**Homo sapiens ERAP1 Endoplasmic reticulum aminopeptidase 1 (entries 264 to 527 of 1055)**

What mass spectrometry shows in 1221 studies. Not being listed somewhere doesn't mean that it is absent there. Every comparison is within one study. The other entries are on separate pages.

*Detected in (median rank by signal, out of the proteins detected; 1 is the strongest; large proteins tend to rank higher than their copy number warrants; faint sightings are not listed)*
• liver sinusoidal endothelial cells  no. 1300 of 6800 (1 study)
• D283 Med cells  no. 1600 of 9600 (1 study)
• primary hepatocytes  no. 1100 of 4900 (3 studies, 960 to 1200)
• pelvis bone marrow  no. 1200 of 5500 (1 study)
• kidney endothelial cells  no. 1500 of 8500 (1 study)
• NCH82 cells  no. 820 of 2600 (1 study)
• SNU-387 cells  no. 1300 of 6300 (2 studies, 1200 to 1400)
• RD cells  no. 1400 of 7700 (2 studies, 1200 to 1700)
• anterior lens capsule  no. 1200 of 5500 (1 study)
• iPSC-derived cardioids  no. 1100 of 4600 (1 study)
• MEL202 R625G-DEG cells  no. 1500 of 7900 (1 study)
• hTERT RPE-1 cells  no. 1400 of 7100 (3 studies, 860 to 1800)
• sonicate fluid  no. 860 of 2700 (1 study)
• intestine  no. 800 of 2400 (2 studies, 360 to 1300)
• DAOY cells  no. 1300 of 5900 (2 studies, 1100 to 1400)
• HMy2.C1R cells  no. 1500 of 7700 (1 study)
• LOUCY cells  no. 1000 of 3600 (1 study)
• MOLM-13 cells  no. 1300 of 5800 (3 studies, 1200 to 1500)
• cancer cell lines  no. 1400 of 6900 (2 studies, 980 to 1800)
• pancreatic tumor epithelium  no. 940 of 3200 (1 study)
• HFFF2 cells (Homo sapiens with Human betaherpesvirus 5)  no. 1400 of 6800 (1 study)
• synovial fibroblasts  no. 1300 of 6000 (1 study)
• umbilical vein endothelial cells  no. 1300 of 5600 (4 studies, 800 to 1600)
• breast  no. 1100 of 4200 (4 studies, 630 to 1300)
• MFM223 and MDA-MB-231 cells  no. 1400 of 6900 (1 study)
• THP-1 cells (Homo sapiens with Mycobacterium marinum)  no. 930 of 3100 (1 study)
• oral squamous cell carcinoma  no. 1100 of 4600 (1 study)
• iPSC-derived microglia  no. 1200 of 4800 (4 studies, 1100 to 1200)
• kidney tubulointerstitium  no. 1400 of 6800 (1 study)
• hepatocytes  no. 1000 of 3500 (7 studies, 870 to 1800)
• HSMM-C3 cells  no. 1100 of 4100 (1 study)
• MRC-5 cells  no. 1200 of 4700 (2 studies, 790 to 1600)
• umbilical cord blood  no. 800 of 2200 (1 study)
• hepatic stellate cells  no. 1400 of 6400 (1 study)
• OKF6/TERT1 cells  no. 1100 of 4100 (1 study)
• MEG-01 cells  no. 1500 of 7300 (2 studies, 1100 to 1800)
• LN-229 cells  no. 920 of 2900 (1 study)
• pancreas  no. 1200 of 4500 (5 studies, 970 to 1200)
• fibroblasts  no. 1300 of 5700 (6 studies, 670 to 2900)
• bone marrow leukemic blasts  no. 810 of 2200 (1 study)
• MO3.13 cells  no. 710 of 1700 (1 study)
• PEER cells  no. 1000 of 3400 (1 study)
• thoracic aorta  no. 1400 of 6800 (1 study)
• HFF-1 cells (Homo sapiens with Human betaherpesvirus 5)  no. 1200 of 5100 (1 study)
• pelvis  no. 1300 of 5400 (1 study)
• B-ALL cells  no. 750 of 1800 (1 study)
• vertebra  no. 1300 of 5700 (1 study)
• carotid atherosclerotic plaque  no. 1200 of 4400 (1 study)
• HaCaT cells (Homo sapiens with Human alphaherpesvirus 1)  no. 1400 of 5800 (1 study)
• brown adipocytes  no. 980 of 3100 (1 study)
• heart left ventricle  no. 1300 of 5500 (3 studies, 1100 to 1700)
• adrenal gland  no. 1400 of 6300 (3 studies, 1200 to 1500)
• A375 cells  no. 1400 of 5800 (15 studies, middle half 950 to 1600)
• brain organoids (Homo sapiens with Oropouche virus)  no. 1300 of 5200 (1 study)
• saliva  no. 500 of 780 (2 studies, 350 to 650)
• metastatic tumor  no. 820 of 2100 (1 study)
• PSN1 cells  no. 1700 of 8900 (1 study)
• thymus  no. 1000 of 3100 (1 study)
• DU145 cells  no. 1400 of 6200 (2 studies, 920 to 1900)
• low-grade serous ovarian carcinoma cell lines  no. 1300 of 5500 (1 study)
• T cells  no. 1100 of 3700 (7 studies, 160 to 1600)
• AMO-1 cells  no. 1100 of 3900 (2 studies, 940 to 1300)
• dermal fibroblasts  no. 1400 of 5700 (9 studies, middle half 1300 to 1800)
• seminal plasma  no. 510 of 780 (1 study)
• brain endothelial cells  no. 1700 of 8500 (1 study)
• skin  no. 1100 of 3400 (9 studies, middle half 970 to 1300)
• epithelium overlying fibroblastic foci  no. 920 of 2500 (1 study)
• SUM159PT cells  no. 1400 of 5600 (5 studies, 230 to 3200)
• SK-MEL-2 cells  no. 1500 of 6600 (1 study)
• Burkitt lymphoma tumor  no. 1300 of 4900 (1 study)
• gastric cancer cell lines  no. 1600 of 7500 (1 study)
• myospheres  no. 920 of 2500 (1 study)
• Kasumi-1 cells  no. 1200 of 4500 (3 studies, 720 to 1600)
• intestinal epithelial cell monolayers  no. 1400 of 5500 (1 study)
• terminal ileum  no. 730 of 1500 (1 study)
• C1R cells  no. 890 of 2200 (1 study)
• anus  no. 950 of 2600 (1 study)
• cerebrospinal fluid  no. 650 of 1200 (9 studies, middle half 480 to 800)
• A431 cells  no. 1300 of 4400 (3 studies, 1300 to 1500)
• coronary artery endothelial cells  no. 1200 of 3900 (4 studies, 740 to 1800)
• peripheral blood leukocytes  no. 1200 of 4100 (1 study)
• HPAC cells  no. 940 of 2400 (3 studies, 420 to 1200)
• CuFi-5 cells  no. 1200 of 3700 (1 study)
• OMM2.3 cells  no. 1100 of 3300 (1 study)
• SD-1 cells  no. 1500 of 5700 (1 study)
• SIG-M5 cells  no. 1500 of 5800 (1 study)
• PL-21 cells  no. 1500 of 5700 (1 study)
• thyroid  no. 880 of 2100 (2 studies, 580 to 1200)
• Caco-2 cells (Homo sapiens with Severe acute respiratory syndrome coronavirus 2)  no. 1400 of 5100 (4 studies, 700 to 2900)
• LP-1 cells  no. 1800 of 8100 (1 study)
• pancreatic ductal adenocarcinoma xenograft (Homo sapiens with Mus musculus)  no. 1000 of 2800 (1 study)
• duodenum  no. 720 of 1300 (2 studies, 680 to 760)
• thrombus  no. 830 of 1800 (2 studies, 470 to 1200)
• HCCLM3 cells  no. 1500 of 5800 (1 study)
• A375R cells  no. 1500 of 5600 (1 study)
• MDA-MB-415 cells  no. 1300 of 4000 (1 study)
• A549-hACE2 cells  no. 1600 of 6700 (1 study)
• ARPE-19 cells  no. 1600 of 6600 (2 studies, 1200 to 2000)
• bone marrow mesenchymal stromal cells  no. 1400 of 4800 (2 studies, 1300 to 1500)
• SCC-25 cells  no. 1100 of 3300 (1 study)
• WI-38 cells  no. 1000 of 2500 (1 study)
• SW1990 cells  no. 1700 of 7000 (1 study)
• lung  no. 1200 of 3400 (9 studies, middle half 1000 to 1300)
• rectal cancer  no. 1300 of 4000 (1 study)
• BT-474 cells  no. 1500 of 5800 (4 studies, 1300 to 4000)
• exocrine pancreas  no. 1500 of 5800 (2 studies, 1200 to 1900)
• U-87 MG cells  no. 1500 of 5200 (4 studies, 990 to 2800)
• CaOV3 cells  no. 1400 of 5000 (1 study)
• chronic lymphocytic leukemia cells  no. 1300 of 3800 (3 studies, 930 to 1500)
• epidermis of skin equivalent  no. 1200 of 3700 (1 study)
• A549-hACE2 cells (Homo sapiens with Severe acute respiratory syndrome coronavirus 2)  no. 1700 of 6700 (1 study)
• distal colon  no. 810 of 1600 (1 study)
• skull  no. 1300 of 4200 (2 studies, 1200 to 1400)
• small airway  no. 1000 of 2600 (1 study)
• NCI-H2030 cells  no. 1500 of 5600 (2 studies, 1500 to 1600)
• Caco-2 cells  no. 1400 of 4900 (6 studies, 800 to 1700)
• NIH:OVCAR-3 cells  no. 1400 of 4900 (1 study)
• HPB-ALL cells  no. 1200 of 3200 (1 study)
• blastocyst  no. 1600 of 5800 (1 study)
• iPSC-derived retinal pigment epithelium  no. 1800 of 7600 (1 study)
• Huh7 cells  no. 1800 of 7300 (10 studies, middle half 1300 to 2200)
• RH36 cells  no. 1300 of 4300 (1 study)
• UM-UC-3 cells  no. 1300 of 4100 (2 studies, 1100 to 1500)
• bile duct  no. 1400 of 4600 (1 study)
• vertebra bone marrow  no. 1500 of 5400 (1 study)
• proximal colon  no. 810 of 1600 (1 study)
• N/TERT keratinocytes  no. 1400 of 4700 (1 study)
• circulating osteoprogenitor cells  no. 1100 of 2900 (1 study)
• OCI-AML5 cells  no. 1600 of 5900 (1 study)
• placental villi (Homo sapiens with Zika virus)  no. 1200 of 3200 (1 study)
• bone marrow mesenchymal stem cells  no. 1600 of 5500 (2 studies, 1400 to 1700)
• ascending colon  no. 1000 of 2300 (1 study)
• breast tumor  no. 1300 of 4100 (7 studies, 900 to 2000)
• gingival fibroblasts (Homo sapiens with Human alphaherpesvirus 1)  no. 1500 of 5200 (1 study)
• colorectal cancer organoids  no. 1700 of 6200 (3 studies, 420 to 2600)
• head and neck squamous cell carcinoma tumor  no. 2000 of 9200 (1 study)
• appendix  no. 950 of 2000 (1 study)
• kidney  no. 1300 of 3600 (6 studies, 920 to 2200)
• MDA-MB-231 cells  no. 1400 of 4500 (35 studies, middle half 1000 to 1700)
• iPSC-derived podocytes  no. 1200 of 3400 (1 study)
• glioblastoma tumor  no. 1200 of 3100 (1 study)
• alveoli  no. 800 of 1400 (1 study)
• skeletal muscle myotubes  no. 1200 of 3400 (2 studies, 1100 to 1400)
• right atrial appendage  no. 1300 of 3900 (1 study)
• mitral valve  no. 1200 of 3000 (1 study)
• cortical organoids  no. 1500 of 4900 (2 studies, 1100 to 1900)
• skeletal muscle fibers  no. 1100 of 2400 (3 studies, 760 to 1500)
• iPSC-derived dopaminergic neurons  no. 2000 of 8800 (1 study)
• ML-2 cells  no. 1700 of 5800 (1 study)
• pancreatic stellate cells  no. 1400 of 4200 (1 study)
• pancreatic tumor stroma  no. 970 of 1900 (1 study)
• NB1 cells  no. 2000 of 8300 (2 studies, 1200 to 2900)
• Ramos cells  no. 1500 of 4500 (5 studies, 810 to 1800)
• meibomian gland carcinoma cells  no. 1400 of 3800 (1 study)
• hCMEC/D3 cells  no. 1700 of 5500 (2 studies, 770 to 2500)
• A673 cells  no. 1700 of 5900 (2 studies)
• U937 cells  no. 1600 of 5400 (6 studies, 910 to 3100)
• EOL-1 cells  no. 1700 of 5900 (1 study)
• amnion  no. 1000 of 2100 (1 study)
• Hs 766T cells  no. 1200 of 2700 (1 study)
• 1321N1 cells  no. 2300 of 11000 (1 study)
• RERF-LC-KJ cells  no. 1300 of 3300 (1 study)
• placental villi  no. 1300 of 3200 (1 study)
• nasal secretions  no. 840 of 1400 (1 study)
• testis  no. 1700 of 5700 (1 study)
• JeKo-1 cells  no. 1700 of 5500 (1 study)
• upper respiratory tract swabs (Homo sapiens with Severe acute respiratory syndrome coronavirus 2)  no. 790 of 1200 (1 study)
• pancreatic stroma  no. 1000 of 2000 (1 study)
• H226 cells  no. 1300 of 3100 (1 study)
• ACHN cells  no. 1300 of 3400 (1 study)
• Hs68 cells  no. 770 of 1200 (1 study)
• Caki-1 cells  no. 1200 of 2800 (2 studies, 980 to 1400)
• OV81.2 cells  no. 1900 of 7200 (1 study)
• MDA-MB-435 cells  no. 1000 of 2000 (1 study)
• skin fibroblasts  no. 1400 of 3900 (8 studies, middle half 1200 to 2000)
• A-498 cells  no. 1700 of 5300 (2 studies, 1600 to 1800)
• pancreatic islets  no. 1600 of 4700 (3 studies, 1100 to 1700)
• OPM-2 cells  no. 2100 of 8100 (1 study)
• B cells  no. 1300 of 2900 (3 studies, 1100 to 1600)
• HSB-2 cells  no. 1400 of 3300 (1 study)
• transplanted colon organoids  no. 1600 of 4700 (1 study)
• Caki-2 cells  no. 1300 of 3300 (1 study)
• HaCaT cells  no. 1800 of 5800 (5 studies, 1200 to 2500)
• BT40 cells  no. 1600 of 4600 (1 study)
• cerebral organoids  no. 1800 of 6100 (7 studies, 800 to 3600)
• neural stem cells  no. 2200 of 8400 (2 studies, 1800 to 2500)
• U2OS cells  no. 1800 of 5900 (16 studies, middle half 1100 to 2400)
• AsPC-1 cells  no. 1500 of 4000 (3 studies, 430 to 1700)
• SEM cells  no. 2100 of 8100 (1 study)
• aortic valve  no. 1500 of 3800 (1 study)
• Hs 578T cells  no. 1800 of 5600 (2 studies, 1300 to 2300)
• ocular surface  no. 950 of 1600 (1 study)
• pancreatic neuroendocrine neoplasm  no. 2000 of 7000 (1 study)
• HT-1080 cells  no. 1900 of 6600 (4 studies, 1300 to 2700)
• SCC13 cells  no. 1600 of 4400 (1 study)
• hepatocyte-like cells  no. 1400 of 3300 (1 study)
• NB4 cells  no. 1700 of 4900 (2 studies, 900 to 2500)
• medulloblastoma  no. 2100 of 7700 (2 studies, 2000 to 2300)
• lung alveoli  no. 1000 of 1700 (1 study)
• H1688 cells  no. 1100 of 2200 (1 study)
• muscle-tendon tissue  no. 1300 of 3000 (1 study)
• enteroids  no. 2000 of 6300 (1 study)
• left atrium  no. 1800 of 5300 (1 study)
• SK-MEL-239 cells  no. 1700 of 4700 (1 study)
• PC-3 cells  no. 1900 of 5800 (10 studies, middle half 1400 to 2700)
• left ventricle  no. 1800 of 5000 (5 studies, 1400 to 2100)
• naive B cells  no. 1400 of 3300 (2 studies, 1200 to 1600)
• heart  no. 1500 of 3500 (4 studies, 1200 to 2000)
• hepatocyte spheroids  no. 1500 of 3400 (2 studies, 1300 to 1600)
• PL45 cells  no. 1200 of 2500 (1 study)
• SKM-1 cells  no. 1900 of 6000 (1 study)
• ES-2 cells  no. 1800 of 4800 (1 study)
• colon submucosa/wall  no. 1400 of 3000 (1 study)
• cardiac organoids  no. 1800 of 5200 (2 studies, 980 to 2700)
• blood  no. 1500 of 3400 (1 study)
• medulloblastoma tumor  no. 2300 of 8300 (1 study)
• astrocytes  no. 1600 of 4000 (3 studies, 480 to 2500)
• left ventricle myocardium  no. 1300 of 2700 (2 studies, 1200 to 1500)
• tumor  no. 2000 of 6200 (1 study)
• exocrine pancreas parenchyma  no. 1300 of 2500 (1 study)
• HepG2 cells  no. 2000 of 6000 (18 studies, middle half 1100 to 2200)
• retinal pigment epithelium  no. 2200 of 7100 (1 study)
• gastric tumor tissue immune cells  no. 1000 of 1600 (1 study)
• MKL-1 cells (Homo sapiens with Merkel cell polyomavirus)  no. 1600 of 3900 (1 study)
• OMM2.5 cells  no. 1500 of 3400 (1 study)
• LNCaP AI cells  no. 2100 of 6700 (1 study)
• A549-ACE2 cells (Homo sapiens with Severe acute respiratory syndrome coronavirus 2)  no. 2100 of 6300 (1 study)
• K562 cells  no. 2000 of 6100 (21 studies, middle half 1500 to 2400)
• fibroblastic foci  no. 1300 of 2700 (1 study)
• mesenchymal stem cells  no. 1800 of 4800 (4 studies, 870 to 2200)
• MCF7-TR cells  no. 1500 of 3100 (1 study)
• SW480 cells  no. 2200 of 7400 (6 studies, 1500 to 2600)
• Ewing sarcoma xenograft tumors (Homo sapiens with Mus musculus)  no. 1900 of 5600 (1 study)
• SK-N-SH cells (Homo sapiens with Severe acute respiratory syndrome coronavirus 2)  no. 1800 of 4600 (1 study)
• T47D cells  no. 1900 of 5200 (6 studies, 730 to 3900)
• articular chondrocytes  no. 2200 of 7200 (1 study)
• LGG275 astrocytoma cells  no. 1900 of 5300 (1 study)
• lymph node perfusate  no. 1000 of 1500 (1 study)
• IGROV1 cells  no. 1900 of 5200 (1 study)
• MKN45 cells  no. 1300 of 2400 (1 study)
• BJ-5ta cells  no. 2100 of 6400 (1 study)
• KG-1 cells  no. 2100 of 6000 (1 study)
• MNT-1 cells  no. 2000 of 5800 (2 studies, 780 to 3300)
• amniotic fluid cells  no. 1100 of 1800 (3 studies, 700 to 1300)
• embryonic stem cells  no. 2300 of 7200 (5 studies, 2000 to 3500)
• hTERT-BJ-5ta fibroblasts  no. 1300 of 2300 (1 study)
• KG-1a cells  no. 2100 of 6000 (1 study)
• U251 cells  no. 2000 of 5400 (3 studies, 1800 to 2400)
• gastric tumor tissue  no. 1000 of 1500 (1 study)
• A549 cells (Homo sapiens with Simian adenovirus Y25 with Severe acute respiratory syndrome coronavirus 2)  no. 2100 of 6400 (1 study)
• MelJuSo cells  no. 1900 of 5000 (2 studies, 850 to 3000)
• pancreatic β-like cell spheroids  no. 1300 of 2400 (1 study)
• HGEK-16 gingival keratinocytes (Homo sapiens with Aggregatibacter actinomycetemcomitans)  no. 1600 of 3300 (1 study)
• H460 cells  no. 2200 of 6500 (1 study)
• 293T cells  no. 2400 of 7600 (1 study)
• RPE1 cells  no. 1700 of 3800 (4 studies, 1100 to 2000)
• H1792 cells  no. 1500 of 2900 (1 study)
• RCC4 cells  no. 2200 of 6300 (1 study)
• bronchoalveolar lavage fluid  no. 1200 of 2000 (3 studies, 810 to 1700)
• A549-ACE2 cells  no. 2200 of 6300 (1 study)
• Panc-1 cells  no. 2200 of 6200 (6 studies, 1000 to 3000)
• BJ fibroblasts  no. 1400 of 2500 (1 study)
• ABC-1 cells  no. 1600 of 3300 (1 study)
• diffuse intrinsic pontine glioma cells  no. 1600 of 3300 (1 study)